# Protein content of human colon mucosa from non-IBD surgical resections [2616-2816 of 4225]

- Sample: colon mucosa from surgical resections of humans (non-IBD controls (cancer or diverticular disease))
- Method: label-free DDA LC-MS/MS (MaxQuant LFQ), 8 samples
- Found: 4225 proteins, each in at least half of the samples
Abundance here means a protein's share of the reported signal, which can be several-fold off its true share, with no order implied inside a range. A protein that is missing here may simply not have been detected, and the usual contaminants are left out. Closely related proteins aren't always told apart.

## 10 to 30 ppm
gene	name
AARS2	Alanine--tRNA ligase, mitochondrial
ABI3BP	Target of Nesh-SH3
ACSM3	Acyl-coenzyme A synthetase ACSM3, mitochondrial
ANK2	Ankyrin-2
ANKS4B	Ankyrin repeat and SAM domain-containing protein 4B
ANO10	Anoctamin-10
AP3S1	AP-3 complex subunit sigma-1
APOC2	Apolipoprotein C-II
APOD	Apolipoprotein D
ARFGEF2	Brefeldin A-inhibited guanine nucleotide-exchange protein 2
ARHGEF2	Rho guanine nucleotide exchange factor 2
ATXN10	Ataxin-10
BABAM1	BRISC and BRCA1-A complex member 1
BABAM2	BRISC and BRCA1-A complex member 2
BACC1	BPTF-associated chromatin complex component 1
BID	BH3-interacting domain death agonist
BRD4	Bromodomain-containing protein 4
C4A	Complement C4-A
CACNA2D1	Voltage-dependent calcium channel subunit alpha-2/delta-1
CARM1	Histone-arginine methyltransferase CARM1
CBR4	3-oxoacyl-[acyl-carrier-protein] reductase
CD209	CD209 antigen
CDH13	Cadherin-13
CES3	Carboxylesterase 3
CHMP6	Charged multivesicular body protein 6
CIB1	Calcium and integrin-binding protein 1
CNBP	CCHC-type zinc finger nucleic acid binding protein
COG7	Conserved oligomeric Golgi complex subunit 7
CPSF3	Cleavage and polyadenylation specificity factor subunit 3
CREB1/CREM	Cyclic AMP-responsive element-binding protein 1
CRELD2	Protein disulfide isomerase CRELD2
DAP3	Small ribosomal subunit protein mS29
DCTN4	Dynactin subunit 4
DCUN1D1	DCN1-like protein 1
DHRS7B	Dehydrogenase/reductase SDR family member 7B
DIP2B	Disco-interacting protein 2 homolog B
DIS3	Exosome complex exonuclease RRP44
DNAJB4	DnaJ homolog subfamily B member 4
EBP	3-beta-hydroxysteroid-Delta(8),Delta(7)-isomerase
ECE1	Endothelin-converting enzyme 1
EIF2B1	Translation initiation factor eIF2B subunit alpha
ENAH	Protein enabled homolog
ENSP00000368699	
ENSP00000386796	
ENSP00000454228	
ENSP00000457146	
EPN1	Epsin-1
ERGIC3	Endoplasmic reticulum-Golgi intermediate compartment protein 3
FAF1	FAS-associated factor 1
FAF2	FAS-associated factor 2
FAHD1	Oxaloacetate tautomerase FAHD1, mitochondrial
FAM136A	Protein FAM136A
FARP1	FERM, ARHGEF and pleckstrin domain-containing protein 1
FAS	Tumor necrosis factor receptor superfamily member 6
FBLN2	Fibulin-2
FECH	Ferrochelatase, mitochondrial
FERMT1	Fermitin family homolog 1
FKBP9	Peptidyl-prolyl cis-trans isomerase FKBP9
FN3KRP	Ketosamine-3-kinase
FUCA2	Plasma alpha-L-fucosidase
FXN	Frataxin, mitochondrial
FYCO1	FYVE and coiled-coil domain-containing protein 1
GALK1	Galactokinase
GALNT2	Polypeptide N-acetylgalactosaminyltransferase 2
GCDH	Glutaryl-CoA dehydrogenase, mitochondrial
GLRX5	Glutaredoxin-related protein 5, mitochondrial
GOSR1	Golgi SNAP receptor complex member 1
GPC4	Glypican-4
GTPBP1	GTP-binding protein 1
HCCS	Holocytochrome c-type synthase
HLA-DPB1	HLA class II histocompatibility antigen, DP beta 1 chain
HPR	Haptoglobin-related protein
HS1BP3	HCLS1-binding protein 3
HSPA12A	Heat shock 70 kDa protein 12A
HTATSF1	17S U2 SnRNP complex component HTATSF1
IBA57	Iron-sulfur cluster assembly factor IBA57, mitochondrial
IFIT5	Interferon-induced protein with tetratricopeptide repeats 5
IFITM3/IFITM1	Interferon-induced transmembrane protein 3
IKBIP	Inhibitor of nuclear factor kappa-B kinase-interacting protein
INA	Alpha-internexin
INPP5D	Phosphatidylinositol 3,4,5-trisphosphate 5-phosphatase 1
IPO9	Importin-9
IRAG1	Inositol 1,4,5-triphosphate receptor associated 1
ISOC2	Isochorismatase domain-containing protein 2
ITGB5	Integrin beta-5
KBTBD11	Kelch repeat and BTB domain-containing protein 11
KIAA2013	Uncharacterized protein KIAA2013
LARP1	La-related protein 1
LMCD1	LIM and cysteine-rich domains protein 1
LPCAT3	Lysophospholipid acyltransferase 5
LSM2	U6 snRNA-associated Sm-like protein LSm2
LYPLA2	Acyl-protein thioesterase 2
LYPLAL1	Lysophospholipase-like protein 1
MAP2K4	Dual specificity mitogen-activated protein kinase kinase 4
MAPRE2	Microtubule-associated protein RP/EB family member 2
MARCKSL1	MARCKS-related protein
MCM2	DNA replication licensing factor MCM2
MLPH	Melanophilin
MLYCD	Malonyl-CoA decarboxylase, mitochondrial
MON2	Protein MON2 homolog
MPZL1	Myelin protein zero-like protein 1
MRE11	Double-strand break repair protein MRE11
MRPL24	Large ribosomal subunit protein uL24m
MRPL46	Large ribosomal subunit protein mL46
MRPL53	Large ribosomal subunit protein mL53
MRPS34	Small ribosomal subunit protein mS34
MRPS7	Small ribosomal subunit protein uS7m
MRPS9	Small ribosomal subunit protein uS9m
MT-ND5	NADH-ubiquinone oxidoreductase chain 5
MYBBP1A	Myb-binding protein 1A
MYG1	MYG1 exonuclease
NFU1	NFU1 iron-sulfur cluster scaffold homolog, mitochondrial
NHERF2	Na(+)/H(+) exchange regulatory cofactor NHE-RF2
NHSL3	NHS-like protein 3
NUBP2	Cytosolic Fe-S cluster assembly factor NUBP2
NUDCD1	NudC domain-containing protein 1
NUDT4	Diphosphoinositol polyphosphate phosphohydrolase 2
NUP54	Nucleoporin p54
OLFML3	Olfactomedin-like protein 3
ORM2	Alpha-1-acid glycoprotein 2
ORMDL3	ORM1-like protein 3
OSGEP	tRNA N6-adenosine threonylcarbamoyltransferase
OXR1	Oxidation resistance protein 1
PAIP1	Polyadenylate-binding protein-interacting protein 1
PALM2AKAP2	PALM2-AKAP2 fusion protein
PANK4	4'-phosphopantetheine phosphatase
PCOLCE	Procollagen C-endopeptidase enhancer 1
PDP1	[Pyruvate dehydrogenase [acetyl-transferring]]-phosphatase 1, mitochondrial
PIN1	Peptidyl-prolyl cis-trans isomerase NIMA-interacting 1
PLEKHO2	Pleckstrin homology domain-containing family O member 2
PLOD3	Multifunctional procollagen lysine hydroxylase and glycosyltransferase LH3
PNKD	Probable thioesterase PNKD
POGLUT3	Protein O-glucosyltransferase 3
PPP1R8	Nuclear inhibitor of protein phosphatase 1
PPP2R5A	Serine/threonine-protein phosphatase 2A 56 kDa regulatory subunit alpha isoform
PPP4R3A	Serine/threonine-protein phosphatase 4 regulatory subunit 3A
PRCP	Lysosomal Pro-X carboxypeptidase
PROCR	Endothelial protein C receptor
PTGR3	Prostaglandin reductase 3
PTRH2	Peptidyl-tRNA hydrolase 2, mitochondrial
PUS1	Pseudouridylate synthase 1 homolog
PYM1	Partner of Y14 and mago
QKI	KH domain-containing RNA-binding protein QKI
RAB32	Ras-related protein Rab-32
RAB5A	Ras-related protein Rab-5A
RABEP2	Rab GTPase-binding effector protein 2
RBM10	RNA-binding protein 10
RBX1	E3 ubiquitin-protein ligase RBX1
RCSD1	CapZ-interacting protein
RENBP	N-acylglucosamine 2-epimerase
REPS2	RalBP1-associated Eps domain-containing protein 2
RMDN3	Regulator of microtubule dynamics protein 3
RNPS1	RNA-binding protein with serine-rich domain 1
RPIA	Ribose-5-phosphate isomerase
SAFB2	Scaffold attachment factor B2
SAP18	Histone deacetylase complex subunit SAP18
SCAMP3	Secretory carrier-associated membrane protein 3
SCRN2	Secernin-2
SCYL1	N-terminal kinase-like protein
SDSL	Serine dehydratase-like
SEC24B	Protein transport protein Sec24B
SELENOS	Selenoprotein S
SEPTIN10	Septin-10
SEPTIN6	Septin-6
SGSH	N-sulphoglucosamine sulphohydrolase
SLC35B2	Adenosine 3'-phospho 5'-phosphosulfate transporter 1
SMAD2	Mothers against decapentaplegic homolog 2
SMAP1	Stromal membrane-associated protein 1
SMPD3	Sphingomyelin phosphodiesterase 3
SOD1	Superoxide dismutase [Cu-Zn]
SP100	Nuclear autoantigen Sp-100
SRPK1	SRSF protein kinase 1
SRSF11	Serine/arginine-rich splicing factor 11
SRSF5	Serine/arginine-rich splicing factor 5
SYNPO	Synaptopodin
TBC1D9B	TBC1 domain family member 9B
THEM6	Protein THEM6
THOC2	THO complex subunit 2
TIMMDC1	Complex I assembly factor TIMMDC1, mitochondrial
TINAGL1	Tubulointerstitial nephritis antigen-like
TMCO1	Calcium load-activated calcium channel
TMEM165	Putative divalent cation/proton antiporter TMEM165
TMEM214	Transmembrane protein 214
TMX3	Protein disulfide-isomerase TMX3
TOM1	Target of Myb1 membrane trafficking protein
TRAM1	Translocating chain-associated membrane protein 1
UBA7	Ubiquitin-like modifier-activating enzyme 7
UBE2O	(E3-independent) E2 ubiquitin-conjugating enzyme
UBE3A	Ubiquitin-protein ligase E3A
USP39	Ubiquitin carboxyl-terminal hydrolase 39
USP47	Ubiquitin carboxyl-terminal hydrolase 47
VPS37B	Vacuolar protein sorting-associated protein 37B
VSIG2	V-set and immunoglobulin domain-containing protein 2
WASHC2A	WASH complex subunit 2A
WDR11	WD repeat-containing protein 11
WNK1	Serine/threonine-protein kinase WNK1
XPOT	Exportin-T
YES1/FYN	Tyrosine-protein kinase Yes
ZC3H14	Zinc finger CCCH domain-containing protein 14
ZC3H15	Zinc finger CCCH domain-containing protein 15
ZRANB2	Zinc finger Ran-binding domain-containing protein 2